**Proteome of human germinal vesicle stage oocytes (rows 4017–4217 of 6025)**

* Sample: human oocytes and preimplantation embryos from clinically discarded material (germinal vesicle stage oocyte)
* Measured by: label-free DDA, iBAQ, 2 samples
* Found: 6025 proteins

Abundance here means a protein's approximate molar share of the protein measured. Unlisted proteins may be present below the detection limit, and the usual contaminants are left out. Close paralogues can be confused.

* MED15 (Mediator of RNA polymerase II transcription subunit 15) [Q96RN5] — 2.2 ppm
* GTF2E2 (Transcription initiation factor IIE subunit beta) [P29084] — 2.2 ppm
* USP24 (Ubiquitin carboxyl-terminal hydrolase 24) [Q9UPU5] — 2.2 ppm
* CTDNEP1 (CTD nuclear envelope phosphatase 1) [O95476] — 2.2 ppm, found in 1 of 2
* CELSR3 (Cadherin EGF LAG seven-pass G-type receptor 3) [Q9NYQ7] — 2.2 ppm
* ST3GAL4 (CMP-N-acetylneuraminate-beta-galactosamide-alpha-2,3-sialyltransferase 4) [Q11206] — 2.2 ppm
* NAGLU (Alpha-N-acetylglucosaminidase) [P54802] — 2.2 ppm, found in 1 of 2
* AP3B2 (AP-3 complex subunit beta-2) [Q13367] — 2.2 ppm
* PI4KA (Phosphatidylinositol 4-kinase alpha) [P42356] — 2.2 ppm
* MICAL3 ([F-actin]-monooxygenase MICAL3) [Q7RTP6] — 2.2 ppm
* IKBKG (NF-kappa-B essential modulator) [Q9Y6K9] — 2.2 ppm
* FRMD8 (FERM domain-containing protein 8) [Q9BZ67] — 2.2 ppm
* PALS1 (Protein PALS1) [Q8N3R9] — 2.2 ppm
* ACP2 (Lysosomal acid phosphatase) [P11117] — 2.2 ppm
* SLC30A7 (Zinc transporter 7) [Q8NEW0] — 2.2 ppm, found in 1 of 2
* RASA2 (Ras GTPase-activating protein 2) [Q15283] — 2.2 ppm
* KIF5A (Kinesin heavy chain isoform 5A) [Q12840] — 2.2 ppm
* KRR1 (KRR1 small subunit processome component homolog) [Q13601] — 2.2 ppm, found in 1 of 2
* CLDN12 (Claudin-12) [P56749] — 2.2 ppm, found in 1 of 2
* PASK (PAS domain-containing serine/threonine-protein kinase) [Q96RG2] — 2.1 ppm
* URGCP (Up-regulator of cell proliferation) [Q8TCY9] — 2.1 ppm
* TLE1 (Transducin-like enhancer protein 1) [Q04724] — 2.1 ppm
* ZNF428 (Zinc finger protein 428) [Q96B54] — 2.1 ppm, found in 1 of 2
* INSR (Insulin receptor) [P06213] — 2.1 ppm
* MUL1 (Mitochondrial ubiquitin ligase activator of NFKB 1) [Q969V5] — 2.1 ppm
* MALT1 (Mucosa-associated lymphoid tissue lymphoma translocation protein 1) [Q9UDY8] — 2.1 ppm
* DDX23 (Probable ATP-dependent RNA helicase DDX23) [Q9BUQ8] — 2.1 ppm, found in 1 of 2
* PRC1 (Protein regulator of cytokinesis 1) [O43663] — 2.1 ppm
* CALD1 (Caldesmon) [Q05682] — 2.1 ppm
* MAGI2 (Membrane-associated guanylate kinase, WW and PDZ domain-containing protein 2) [Q86UL8] — 2.1 ppm
* TGFBR1 (TGF-beta receptor type-1) [P36897] — 2.1 ppm, found in 1 of 2
* CPE (Carboxypeptidase E) [P16870] — 2.1 ppm, found in 1 of 2
* ST14 (Suppressor of tumorigenicity 14 protein) [Q9Y5Y6] — 2.1 ppm
* DDX12P (Putative ATP-dependent DNA helicase DDX12) [Q92771] — 2.1 ppm
* FTSJ1 (tRNA (cytidine(32)/guanosine(34)-2'-O)-methyltransferase) [Q9UET6] — 2.1 ppm
* HK2 (Hexokinase-2) [P52789] — 2.1 ppm
* WDR12 (Ribosome biogenesis protein WDR12) [Q9GZL7] — 2.1 ppm, found in 1 of 2
* CPSF1 (Cleavage and polyadenylation specificity factor subunit 1) [Q10570] — 2.1 ppm
* ZNF638 (Zinc finger protein 638) [Q14966] — 2.1 ppm
* TRIM25 (E3 ubiquitin/ISG15 ligase TRIM25) [Q14258] — 2.1 ppm, found in 1 of 2
* CASP2 (Caspase-2) [P42575] — 2.1 ppm, found in 1 of 2
* CPS1 (Carbamoyl-phosphate synthase [ammonia], mitochondrial) [P31327] — 2.1 ppm
* ZBTB48 (Zinc finger and BTB domain-containing protein 48) [P10074] — 2.1 ppm
* WDR47 (WD repeat-containing protein 47) [O94967] — 2.1 ppm
* GALNT4 (Polypeptide N-acetylgalactosaminyltransferase 4) [Q8N4A0] — 2.1 ppm, found in 1 of 2
* PARP8 (Protein mono-ADP-ribosyltransferase PARP8) [Q8N3A8] — 2.1 ppm
* LEMD3 (Inner nuclear membrane protein Man1) [Q9Y2U8] — 2.1 ppm
* ZC3H15 (Zinc finger CCCH domain-containing protein 15) [Q8WU90] — 2.1 ppm, found in 1 of 2
* PSRC1 (Proline/serine-rich coiled-coil protein 1) [Q6PGN9] — 2.1 ppm
* SRRD (SRR1-like protein) [Q9UH36] — 2.1 ppm, found in 1 of 2
* CDH2 (Cadherin-2) [P19022] — 2.1 ppm
* PUS7 (Pseudouridylate synthase 7 homolog) [Q96PZ0] — 2.1 ppm
* MTNAP1 (Mitochondrial nucleoid-associated protein 1) [Q9BSJ5] — 2.1 ppm, found in 1 of 2
* MYO1D (Unconventional myosin-Id) [O94832] — 2.1 ppm
* EXOSC5 (Exosome complex component RRP46) [Q9NQT4] — 2.1 ppm, found in 1 of 2
* NDUFB6 (NADH dehydrogenase [ubiquinone] 1 beta subcomplex subunit 6) [O95139] — 2.1 ppm, found in 1 of 2
* ZNF414 (Zinc finger protein 414) [Q96IQ9] — 2.1 ppm, found in 1 of 2
* ORC6 (Origin recognition complex subunit 6) [Q9Y5N6] — 2.1 ppm, found in 1 of 2
* CCDC14 (Coiled-coil domain-containing protein 14) [Q49A88] — 2.1 ppm
* CHEK1 (Serine/threonine-protein kinase Chk1) [O14757] — 2.1 ppm, found in 1 of 2
* USP36 (Ubiquitin carboxyl-terminal hydrolase 36) [Q9P275] — 2.1 ppm
* VAV3 (Guanine nucleotide exchange factor VAV3) [Q9UKW4] — 2.1 ppm
* NUP37 (Nucleoporin Nup37) [Q8NFH4] — 2.1 ppm, found in 1 of 2
* CTH (Cystathionine gamma-lyase) [P32929] — 2.1 ppm
* NCOA5 (Nuclear receptor coactivator 5) [Q9HCD5] — 2.1 ppm
* CELF1 (CUGBP Elav-like family member 1) [Q92879] — 2.1 ppm, found in 1 of 2
* ROCK1 (Rho-associated protein kinase 1) [Q13464] — 2.1 ppm
* PHYH (Phytanoyl-CoA dioxygenase, peroxisomal) [O14832] — 2.1 ppm
* EHD3 (EH domain-containing protein 3) [Q9NZN3] — 2.1 ppm
* IMMP1L (Mitochondrial inner membrane protease subunit 1) [Q96LU5] — 2.1 ppm, found in 1 of 2
* ATRIP (ATR-interacting protein) [Q8WXE1] — 2.1 ppm
* AMPD3 (AMP deaminase 3) [Q01432] — 2.1 ppm, found in 1 of 2
* RFC2 (Replication factor C subunit 2) [P35250] — 2.1 ppm, found in 1 of 2
* MYLK (Myosin light chain kinase, smooth muscle) [Q15746] — 2.1 ppm
* SPOUT1 (28S rRNA (uridine-N(3))-methyltransferase) [Q5T280] — 2.1 ppm
* SIRPA/SIRPB1 (Tyrosine-protein phosphatase non-receptor type substrate 1) [P78324] — 2.1 ppm
* PTPRF (Receptor-type tyrosine-protein phosphatase F) [P10586] — 2.1 ppm
* MFSD12 (Major facilitator superfamily domain-containing protein 12) [Q6NUT3] — 2.1 ppm
* TMEM70 (Transmembrane protein 70, mitochondrial) [Q9BUB7] — 2.1 ppm, found in 1 of 2
* TMEM67 (Meckelin) [Q5HYA8] — 2.1 ppm
* PRPF6 (Pre-mRNA-processing factor 6) [O94906] — 2 ppm
* EXOSC4 (Exosome complex component RRP41) [Q9NPD3] — 2 ppm
* ACTR8 (Actin-related protein 8) [Q9H981] — 2 ppm, found in 1 of 2
* CHDH (Choline dehydrogenase, mitochondrial) [Q8NE62] — 2 ppm
* UVRAG (UV radiation resistance-associated gene protein) [Q9P2Y5] — 2 ppm
* DDHD2 (Triacylglycerol hydrolase DDHD2) [O94830] — 2 ppm
* GOLGA4 (Golgin subfamily A member 4) [Q13439] — 2 ppm
* CUEDC2 (CUE domain-containing protein 2) [Q9H467] — 2 ppm, found in 1 of 2
* ECE1 (Endothelin-converting enzyme 1) [P42892] — 2 ppm
* HAUS6 (HAUS augmin-like complex subunit 6) [Q7Z4H7] — 2 ppm
* MRPL1 (Large ribosomal subunit protein uL1m) [Q9BYD6] — 2 ppm, found in 1 of 2
* MPPED2 (Metallophosphoesterase MPPED2) [Q15777] — 2 ppm
* DOCK7 (Dedicator of cytokinesis protein 7) [Q96N67] — 2 ppm
* ABCB6 (ATP-binding cassette sub-family B member 6) [Q9NP58] — 2 ppm
* ELP2 (Elongator complex protein 2) [Q6IA86] — 2 ppm
* SEC62 (Translocation protein SEC62) [Q99442] — 2 ppm
* TRIP11 (Thyroid receptor-interacting protein 11) [Q15643] — 2 ppm
* PSPH (Phosphoserine phosphatase) [P78330] — 2 ppm
* MGAT2 (Alpha-1,6-mannosyl-glycoprotein 2-beta-N-acetylglucosaminyltransferase) [Q10469] — 2 ppm, found in 1 of 2
* DOCK1 (Dedicator of cytokinesis protein 1) [Q14185] — 2 ppm, found in 1 of 2
* COG2 (Conserved oligomeric Golgi complex subunit 2) [Q14746] — 2 ppm
* ZCCHC3 (Zinc finger CCHC domain-containing protein 3) [Q9NUD5] — 2 ppm
* GRID2 (Glutamate receptor ionotropic, delta-2) [O43424] — 2 ppm
* CROT (Peroxisomal carnitine O-octanoyltransferase) [Q9UKG9] — 2 ppm
* RNMT (mRNA cap guanine-N(7) methyltransferase) [O43148] — 2 ppm, found in 1 of 2
* SPG11 (Spatacsin) [Q96JI7] — 2 ppm
* GGPS1 (Geranylgeranyl pyrophosphate synthase) [O95749] — 2 ppm, found in 1 of 2
* NPTN (Neuroplastin) [Q9Y639] — 2 ppm, found in 1 of 2
* NELFE (Negative elongation factor E) [P18615] — 2 ppm, found in 1 of 2
* UNC45A (Protein unc-45 homolog A) [Q9H3U1] — 2 ppm
* ARHGAP19 (Rho GTPase-activating protein 19) [Q14CB8] — 2 ppm
* INPP5J (Phosphatidylinositol 4,5-bisphosphate 5-phosphatase A) [Q15735] — 2 ppm, found in 1 of 2
* ZNF589 (Zinc finger protein 589) [Q86UQ0] — 2 ppm
* GPSM1 (G-protein-signaling modulator 1) [Q86YR5] — 2 ppm
* BZW1 (eIF5-mimic protein 2) [Q7L1Q6] — 2 ppm
* MAK16 (Protein MAK16 homolog) [Q9BXY0] — 2 ppm, found in 1 of 2
* ATP8A1 (Phospholipid-transporting ATPase IA) [Q9Y2Q0] — 2 ppm
* BRCC3 (Lys-63-specific deubiquitinase BRCC36) [P46736] — 2 ppm
* ZWILCH (Protein zwilch homolog) [Q9H900] — 2 ppm
* SLC43A1 (Large neutral amino acids transporter small subunit 3) [O75387] — 2 ppm, found in 1 of 2
* WDTC1 (WD and tetratricopeptide repeats protein 1) [Q8N5D0] — 2 ppm
* HTT (Huntingtin) [P42858] — 2 ppm
* SLC37A4 (Glucose-6-phosphate exchanger SLC37A4) [O43826] — 2 ppm, found in 1 of 2
* DONSON (Protein downstream neighbor of Son) [Q9NYP3] — 2 ppm
* AASDHPPT (L-aminoadipate-semialdehyde dehydrogenase-phosphopantetheinyl transferase) [Q9NRN7] — 2 ppm, found in 1 of 2
* TRAPPC12 (Trafficking protein particle complex subunit 12) [Q8WVT3] — 2 ppm
* CKAP2 (Cytoskeleton-associated protein 2) [Q8WWK9] — 2 ppm
* MTMR2 (Phosphatidylinositol-3,5-bisphosphate 3-phosphatase MTMR2) [Q13614] — 2 ppm
* BEND4 (BEN domain-containing protein 4) [Q6ZU67] — 2 ppm, found in 1 of 2
* EPS8L2 (Epidermal growth factor receptor kinase substrate 8-like protein 2) [Q9H6S3] — 2 ppm
* RNF213 (E3 ubiquitin-protein ligase RNF213) [Q63HN8] — 2 ppm
* SPATS2 (Spermatogenesis-associated serine-rich protein 2) [Q86XZ4] — 2 ppm
* EIPR1 (EARP and GARP complex-interacting protein 1) [Q53HC9] — 2 ppm, found in 1 of 2
* SPTLC1 (Serine palmitoyltransferase 1) [O15269] — 2 ppm
* ZNF385A (Zinc finger protein 385A) [Q96PM9] — 2 ppm
* IGF1R (Insulin-like growth factor 1 receptor) [P08069] — 2 ppm
* GALNT12 (Polypeptide N-acetylgalactosaminyltransferase 12) [Q8IXK2] — 2 ppm
* CSK (Tyrosine-protein kinase CSK) [P41240] — 2 ppm
* CSRP2 (Cysteine and glycine-rich protein 2) [Q16527] — 2 ppm, found in 1 of 2
* ZC3HAV1L (Zinc finger CCCH-type antiviral protein 1-like) [Q96H79] — 2 ppm, found in 1 of 2
* GINM1 (Glycoprotein integral membrane protein 1) [Q9NU53] — 2 ppm
* BTRC (F-box/WD repeat-containing protein 1A) [Q9Y297] — 2 ppm, found in 1 of 2
* PANK1 (Pantothenate kinase 1) [Q8TE04] — 2 ppm
* CBL (E3 ubiquitin-protein ligase CBL) [P22681] — 1.9 ppm
* DHTKD1 (2-oxoadipate dehydrogenase complex component E1) [Q96HY7] — 1.9 ppm
* CAMKK2 (Calcium/calmodulin-dependent protein kinase kinase 2) [Q96RR4] — 1.9 ppm
* DNAJC14 (DnaJ homolog subfamily C member 14) [Q6Y2X3] — 1.9 ppm, found in 1 of 2
* TTC1 (Tetratricopeptide repeat protein 1) [Q99614] — 1.9 ppm
* TBC1D8 (TBC1 domain family member 8) [O95759] — 1.9 ppm
* LENG8 (Leukocyte receptor cluster member 8) [Q96PV6] — 1.9 ppm
* CAPN1 (Calpain-1 catalytic subunit) [P07384] — 1.9 ppm
* GPATCH2 (G patch domain-containing protein 2) [Q9NW75] — 1.9 ppm
* BABAM1 (BRISC and BRCA1-A complex member 1) [Q9NWV8] — 1.9 ppm
* GABRA3 (Gamma-aminobutyric acid receptor subunit alpha-3) [P34903] — 1.9 ppm
* MMAA (Methylmalonic aciduria type A protein, mitochondrial) [Q8IVH4] — 1.9 ppm
* MYO19 (Unconventional myosin-XIX) [Q96H55] — 1.9 ppm
* GTF3C4 (General transcription factor 3C polypeptide 4) [Q9UKN8] — 1.9 ppm
* PCCA (Propionyl-CoA carboxylase alpha chain, mitochondrial) [P05165] — 1.9 ppm
* LARP7 (La-related protein 7) [Q4G0J3] — 1.9 ppm
* TRMT1 (tRNA (guanine(26)-N(2))-dimethyltransferase) [Q9NXH9] — 1.9 ppm
* DYNC2I1 (Cytoplasmic dynein 2 intermediate chain 1) [Q8WVS4] — 1.9 ppm
* DECR2 (Peroxisomal 2,4-dienoyl-CoA reductase [(3E)-enoyl-CoA-producing]) [Q9NUI1] — 1.9 ppm
* PPP1R13L (RelA-associated inhibitor) [Q8WUF5] — 1.9 ppm
* KDM3B (Lysine-specific demethylase 3B) [Q7LBC6] — 1.9 ppm
* SYT11 (Synaptotagmin-11) [Q9BT88] — 1.9 ppm, found in 1 of 2
* XPO6 (Exportin-6) [Q96QU8] — 1.9 ppm
* STAG1 (Cohesin subunit SA-1) [Q8WVM7] — 1.9 ppm
* ASF1B (Histone chaperone ASF1B) [Q9NVP2] — 1.9 ppm, found in 1 of 2
* SHROOM2 (Protein Shroom2) [Q13796] — 1.9 ppm
* FKBP5 (Peptidyl-prolyl cis-trans isomerase FKBP5) [Q13451] — 1.9 ppm
* SPTY2D1 (Protein SPT2 homolog) [Q68D10] — 1.9 ppm
* NRF1 (Nuclear respiratory factor 1) [Q16656] — 1.9 ppm
* ZC3H11A (Zinc finger CCCH domain-containing protein 11A) [O75152] — 1.9 ppm
* HINT3 (Adenosine 5'-monophosphoramidase HINT3) [Q9NQE9] — 1.9 ppm, found in 1 of 2
* SUN1 (SUN domain-containing protein 1) [O94901] — 1.9 ppm
* OGFR (Opioid growth factor receptor) [Q9NZT2] — 1.9 ppm, found in 1 of 2
* ELF2 (ETS-related transcription factor Elf-2) [Q15723] — 1.9 ppm
* NFRKB (Nuclear factor related to kappa-B-binding protein) [Q6P4R8] — 1.9 ppm, found in 1 of 2
* BCL9 (B-cell CLL/lymphoma 9 protein) [O00512] — 1.9 ppm
* EARS2 (Nondiscriminating glutamyl-tRNA synthetase EARS2, mitochondrial) [Q5JPH6] — 1.9 ppm
* GPC4 (Glypican-4) [O75487] — 1.9 ppm
* TRIM24 (Transcription intermediary factor 1-alpha) [O15164] — 1.9 ppm, found in 1 of 2
* CDK8 (Cyclin-dependent kinase 8) [P49336] — 1.9 ppm, found in 1 of 2
* ANGPTL2 (Angiopoietin-related protein 2) [Q9UKU9] — 1.9 ppm
* PRMT3 (Protein arginine N-methyltransferase 3) [O60678] — 1.9 ppm
* POLQ (DNA polymerase theta) [O75417] — 1.9 ppm
* ITSN2 (Intersectin-2) [Q9NZM3] — 1.9 ppm
* SLC4A2 (Anion exchange protein 2) [P04920] — 1.9 ppm
* RBM33 (RNA-binding protein 33) [Q96EV2] — 1.9 ppm
* HS6ST1 (Heparan-sulfate 6-O-sulfotransferase 1) [O60243] — 1.9 ppm
* AFG2A (ATPase family gene 2 protein homolog A) [Q8NB90] — 1.9 ppm
* DDX60 (Probable ATP-dependent RNA helicase DDX60) [Q8IY21] — 1.9 ppm
* SFSWAP (Splicing factor, suppressor of white-apricot homolog) [Q12872] — 1.9 ppm
* GALC (Galactocerebrosidase) [P54803] — 1.9 ppm
* NAA38 (N-alpha-acetyltransferase 38, NatC auxiliary subunit) [Q9BRA0] — 1.9 ppm, found in 1 of 2
* DTD2 (D-aminoacyl-tRNA deacylase 2) [Q96FN9] — 1.9 ppm, found in 1 of 2
* SLC25A14 (Brain mitochondrial carrier protein 1) [O95258] — 1.9 ppm
* PARP14 (Protein mono-ADP-ribosyltransferase PARP14) [Q460N5] — 1.9 ppm, found in 1 of 2
* ATG101 (Autophagy-related protein 101) [Q9BSB4] — 1.9 ppm, found in 1 of 2
* SAP30BP (SAP30-binding protein) [Q9UHR5] — 1.8 ppm, found in 1 of 2
* SLC2A6 (Solute carrier family 2, facilitated glucose transporter member 6) [Q9UGQ3] — 1.8 ppm